== Ran-specific GTPase-activating protein 1, putative (PF3D7_0419600) in Plasmodium falciparum [Q76NN6] ==

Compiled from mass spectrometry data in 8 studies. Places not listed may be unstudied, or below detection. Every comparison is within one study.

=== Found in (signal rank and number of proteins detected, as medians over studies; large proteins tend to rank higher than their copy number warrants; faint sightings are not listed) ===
  stage V gametocytes — #97 of 2300 (1 study)
  cultured cells — #250 of 3800 (2 studies, 87 to 410)
  asexual blood stage (Plasmodium falciparum with Homo sapiens) — #320 of 5900 (1 study)
  gametocytes — #800 of 4300 (1 study)
  cultured cells (Plasmodium falciparum with Homo sapiens) — #650 of 2500 (1 study)

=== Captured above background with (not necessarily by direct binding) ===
  PhIL1-BirA-GFP with biotin vs wild-type 3D7 with biotin — streptavidin pull-downs from Plasmodium falciparum PfPhIL1-BirA-GFP blood-stage parasites vs streptavidin pull-downs from Plasmodium falciparum 3D7 blood-stage parasites — 4.9× (n=2)
  SPM3-BirA*-GFP pull-down vs parental control pull-down — streptavidin pull-downs from Plasmodium falciparum 3D7-iGP stage III gametocytes grown in human erythrocytes — 6.8× (n=3)
  PfSAMS-GFP-BirA pull-down vs wild-type NF54 control pull-down — streptavidin pull-downs from schizont-stage Plasmodium falciparum NF54 parasites cultured in human erythrocytes — 6.7× (n=3)